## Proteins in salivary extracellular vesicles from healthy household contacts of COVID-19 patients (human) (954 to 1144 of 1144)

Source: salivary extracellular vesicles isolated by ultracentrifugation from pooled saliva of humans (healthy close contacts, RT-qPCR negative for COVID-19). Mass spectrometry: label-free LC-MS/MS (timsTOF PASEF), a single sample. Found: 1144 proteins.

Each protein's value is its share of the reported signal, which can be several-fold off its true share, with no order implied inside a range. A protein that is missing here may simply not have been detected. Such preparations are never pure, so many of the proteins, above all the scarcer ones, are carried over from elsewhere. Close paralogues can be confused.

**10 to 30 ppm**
gene_name	protein_id	protein_name
A1BG	P04217	Alpha-1B-glycoprotein
ABI1	Q8IZP0	Abl interactor 1
ACTA1	P68133	Actin, alpha skeletal muscle
ACTC1	P68032	Actin, alpha cardiac muscle 1
ADAM9	Q13443	Disintegrin and metalloproteinase domain-containing protein 9
AGL	P35573	Glycogen debranching enzyme
AGRN	O00468	Agrin
AHCYL1	O43865	S-adenosylhomocysteine hydrolase-like protein 1
AHNAK2	Q8IVF2	Protein AHNAK2
ALAD	P13716	Delta-aminolevulinic acid dehydratase
ALDH2	P05091	Aldehyde dehydrogenase, mitochondrial
ANKRD36	A6QL64	Ankyrin repeat domain-containing protein 36A
ARHGAP1	Q07960	Rho GTPase-activating protein 1
ARL6IP5	O75915	PRA1 family protein 3
ARL8A	Q96BM9	ADP-ribosylation factor-like protein 8A
ARPC1A	Q92747	Actin-related protein 2/3 complex subunit 1A
ASAH1	Q13510	Acid ceramidase
ATP2A3	Q93084	Sarcoplasmic/endoplasmic reticulum calcium ATPase 3
ATP5F1B	P06576	ATP synthase F(1) complex subunit beta, mitochondrial
ATP6V1B1	P15313	V-type proton ATPase subunit B, kidney isoform
BAIAP2L1	Q9UHR4	BAR/IMD domain-containing adapter protein 2-like 1
BAX	Q07812	Apoptosis regulator BAX
BROX	Q5VW32	BRO1 domain-containing protein BROX
C4BPB	P20851	C4b-binding protein beta chain
C8G	P07360	Complement component C8 gamma chain
CAMK2B	Q13554	Calcium/calmodulin-dependent protein kinase type II subunit beta
CAMK2G	Q13555	Calcium/calmodulin-dependent protein kinase type II subunit gamma
CAPN5	O15484	Calpain-5
CCT5	P48643	T-complex protein 1 subunit epsilon
CD300A	Q9UGN4	CMRF35-like molecule 8
CFHR1	Q03591	Complement factor H-related protein 1
CFI	P05156	Complement factor I
CHAD	O15335	Chondroadherin
CHI3L1	P36222	Chitinase-3-like protein 1
CHMP6	Q96FZ7	Charged multivesicular body protein 6
CKMT1A	P12532	Creatine kinase U-type, mitochondrial
CLEC5A	Q9NY25	C-type lectin domain family 5 member A
CORO1B	Q9BR76	Coronin-1B
CPNE2	Q96FN4	Copine-2
CYP4F3	Q08477	Cytochrome P450 4F3
DCXR	Q7Z4W1	L-xylulose reductase
DDT	P30046	D-dopachrome decarboxylase
DDTL	A6NHG4	D-dopachrome decarboxylase-like protein
DDX17	Q92841	Probable ATP-dependent RNA helicase DDX17
DDX39B	Q13838	Spliceosome RNA helicase DDX39B
DDX3X	O00571	ATP-dependent RNA helicase DDX3X
DDX3Y	O15523	ATP-dependent RNA helicase DDX3Y
DIAPH1	O60610	Protein diaphanous homolog 1
DNAJA1	P31689	DnaJ homolog subfamily A member 1
DNAJB1	P25685	DnaJ homolog subfamily B member 1
DNAJC13	O75165	DnaJ homolog subfamily C member 13
DUOX2	Q9NRD8	Dual oxidase 2
DYNC1LI1	Q9Y6G9	Cytoplasmic dynein 1 light intermediate chain 1
DYNLL1	P63167	Dynein light chain 1, cytoplasmic
EEF1D	P29692	Elongation factor 1-delta
EGF	P01133	Pro-epidermal growth factor
ERAP1	Q9NZ08	Endoplasmic reticulum aminopeptidase 1
F11R	Q9Y624	Junctional adhesion molecule A
FAM3D	Q96BQ1	Protein FAM3D
GALNT6	Q8NCL4	Polypeptide N-acetylgalactosaminyltransferase 6
GC	P02774	Vitamin D-binding protein
GGCT	O75223	Gamma-glutamylcyclotransferase
GLTP	Q9NZD2	Glycolipid transfer protein
GNAI1	P63096	Guanine nucleotide-binding protein G(i) subunit alpha-1
GNPDA1	P46926	Glucosamine-6-phosphate deaminase 1
GPRC5A	Q8NFJ5	Retinoic acid-induced protein 3
GPX1	P07203	Glutathione peroxidase 1
GPX4	P36969	Phospholipid hydroperoxide glutathione peroxidase GPX4
GRK2	P25098	Beta-adrenergic receptor kinase 1
H1-10	Q92522	Histone H1.10
H2AZ1	P0C0S5	Histone H2A.Z
H2AZ2	Q71UI9	Histone H2A.V
H3-3A	P84243	Histone H3.3
H3C15	Q71DI3	Histone H3.2
HINT1	P49773	Adenosine 5'-monophosphoramidase HINT1
HINT3	Q9NQE9	Adenosine 5'-monophosphoramidase HINT3
HLA-DRB1	P01911	HLA class II histocompatibility antigen, DRB1 beta chain
HNRNPA1	P09651	Heterogeneous nuclear ribonucleoprotein A1
HPR	P00739	Haptoglobin-related protein
HSD17B4	P51659	Peroxisomal multifunctional enzyme type 2
HTRA1	Q92743	Serine protease HTRA1
HVCN1	Q96D96	Voltage-gated hydrogen channel 1
IFIT1	P09914	Antiviral innate immune response effector IFIT1
IGHV3-20	A0A0C4DH32	Immunoglobulin heavy variable 3-20
ITGAX	P20702	Integrin alpha-X
KLK10	O43240	Kallikrein-10
KLK14	Q9P0G3	Kallikrein-14
KLK7	P49862	Kallikrein-7
KLKB1	P03952	Plasma kallikrein
KRT12	Q99456	Keratin, type I cytoskeletal 12
KRT15	P19012	Keratin, type I cytoskeletal 15
KRT72	Q14CN4	Keratin, type II cytoskeletal 72
KRT76	Q01546	Keratin, type II cytoskeletal 2 oral
KRT77	Q7Z794	Keratin, type II cytoskeletal 1b
LAMA2	P24043	Laminin subunit alpha-2
LAMA5	O15230	Laminin subunit alpha-5
LAMB1	P07942	Laminin subunit beta-1
LIMS1	P48059	LIM and senescent cell antigen-like-containing domain protein 1
LRRFIP1	Q32MZ4	Leucine-rich repeat flightless-interacting protein 1
MAN2A1	Q16706	Alpha-mannosidase 2
MGAT1	P26572	Alpha-1,3-mannosyl-glycoprotein 2-beta-N-acetylglucosaminyltransferase
MVB12A	Q96EY5	Multivesicular body subunit 12A
NCKAP1	Q9Y2A7	Nck-associated protein 1
NCSTN	Q92542	Nicastrin
NDRG2	Q9UN36	Protein NDRG2
NME1	P15531	Nucleoside diphosphate kinase A
NPM1	P06748	Nucleophosmin
NRAS	P01111	GTPase NRas
PADI1	Q9ULC6	Protein-arginine deiminase type-1
PAICS	P22234	Bifunctional phosphoribosylaminoimidazole carboxylase/phosphoribosylaminoimidazole succinocarboxamide synthetase
PAM	P19021	Peptidyl-glycine alpha-amidating monooxygenase
PARP4	Q9UKK3	Protein mono-ADP-ribosyltransferase PARP4
PEPD	P12955	Xaa-Pro dipeptidase
PFKM	P08237	ATP-dependent 6-phosphofructokinase, muscle type
PGLYRP2	Q96PD5	N-acetylmuramoyl-L-alanine amidase
PHPT1	Q9NRX4	14 kDa phosphohistidine phosphatase
PICALM	Q13492	Phosphatidylinositol-binding clathrin assembly protein
PITPNB	P48739	Phosphatidylinositol transfer protein beta isoform
PLCD1	P51178	1-phosphatidylinositol 4,5-bisphosphate phosphodiesterase delta-1
PLCG2	P16885	1-phosphatidylinositol 4,5-bisphosphate phosphodiesterase gamma-2
PLD1	Q13393	Phospholipase D1
PLIN3	O60664	Perilipin-3
PLS1	Q14651	Plastin-1
PLXNC1	O60486	Plexin-C1
PPA1	Q15181	Inorganic pyrophosphatase
PPP1CA	P62136	Serine/threonine-protein phosphatase PP1-alpha catalytic subunit
PPP2R2A	P63151	Serine/threonine-protein phosphatase 2A 55 kDa regulatory subunit B alpha isoform
PRKAR1A	P10644	cAMP-dependent protein kinase type I-alpha regulatory subunit
PSAP	P07602	Prosaposin
PSMA3	P25788	Proteasome subunit alpha type-3
PSMB8	P28062	Proteasome subunit beta type-8
PSMC1	P62191	26S proteasome regulatory subunit 4
PSMC5	P62195	26S proteasome regulatory subunit 8
PTPA	Q15257	Serine/threonine-protein phosphatase 2A activator
PYCARD	Q9ULZ3	Apoptosis-associated speck-like protein containing a CARD
RAB13	P51153	Ras-related protein Rab-13
RAB25	P57735	Ras-related protein Rab-25
RAB5A	P20339	Ras-related protein Rab-5A
RAB6A	P20340	Ras-related protein Rab-6A
RGS14	O43566	Regulator of G-protein signaling 14
RHOB	P62745	Rho-related GTP-binding protein RhoB
RNASE7	Q9H1E1	Ribonuclease 7
RPL27A	P46776	Large ribosomal subunit protein uL15
RPL3	P39023	Large ribosomal subunit protein uL3
RPL4	P36578	Large ribosomal subunit protein uL4
RPN1	P04843	Dolichyl-diphosphooligosaccharide--protein glycosyltransferase subunit 1
RPS11	P62280	Small ribosomal subunit protein uS17
RPS12	P25398	Small ribosomal subunit protein eS12
RPS15A	P62244	Small ribosomal subunit protein uS8
RPS16	P62249	Small ribosomal subunit protein uS9
RPS17	P08708	Small ribosomal subunit protein eS17
RRAS	P10301	Ras-related protein R-Ras
RRAS2	P62070	Ras-related protein R-Ras2
SARG	Q9BW04	Specifically androgen-regulated gene protein
SELENBP1	Q13228	Methanethiol oxidase
SEPTIN9	Q9UHD8	Septin-9
SMPDL3B	Q92485	Acid sphingomyelinase-like phosphodiesterase 3b
SPRR2A	P35326	Small proline-rich protein 2A
STAT3	P40763	Signal transducer and activator of transcription 3
SYTL1	Q8IYJ3	Synaptotagmin-like protein 1
TBC1D10A	Q9BXI6	TBC1 domain family member 10A
TCIRG1	Q13488	V-type proton ATPase 116 kDa subunit a 3
TLN2	Q9Y4G6	Talin-2
TWF2	Q6IBS0	Twinfilin-2
TXNDC17	Q9BRA2	Thioredoxin domain-containing protein 17
TXNL1	O43396	Thioredoxin-like protein 1
UBE2I	P63279	SUMO-conjugating enzyme UBC9
USO1	O60763	General vesicular transport factor p115
VPS29	Q9UBQ0	Vacuolar protein sorting-associated protein 29
VPS4A	Q9UN37	Vacuolar protein sorting-associated protein 4A
YKT6	O15498	Synaptobrevin homolog YKT6
ZC3HAV1	Q7Z2W4	Zinc finger CCCH-type antiviral protein 1

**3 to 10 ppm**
symbol	protein_id	name
ALDH7A1	P49419	Alpha-aminoadipic semialdehyde dehydrogenase
ARAP1	Q96P48	Arf-GAP with Rho-GAP domain, ANK repeat and PH domain-containing protein 1
B4GALT1	P15291	Beta-1,4-galactosyltransferase 1
BCAP31	P51572	B-cell receptor-associated protein 31
CLEC4A	Q9UMR7	C-type lectin domain family 4 member A
EIF2S3	P41091	Eukaryotic translation initiation factor 2 subunit 3
EIF4A2	Q14240	Eukaryotic initiation factor 4A-II
FLNC	Q14315	Filamin-C
H3C1	P68431	Histone H3.1
IGHV1-3	A0A0C4DH29	Immunoglobulin heavy variable 1-3
IGSF8	Q969P0	Immunoglobulin superfamily member 8
IVL	P07476	Involucrin
MTHFD1	P11586	C-1-tetrahydrofolate synthase, cytoplasmic
NOSTRIN	Q8IVI9	Nostrin
RARS1	P54136	Arginine--tRNA ligase, cytoplasmic
RHOF	Q9HBH0	Rho-related GTP-binding protein RhoF
SNRPD3	P62318	Small nuclear ribonucleoprotein Sm D3
SQOR	Q9Y6N5	Sulfide:quinone oxidoreductase, mitochondrial
STK26	Q9P289	Serine/threonine-protein kinase 26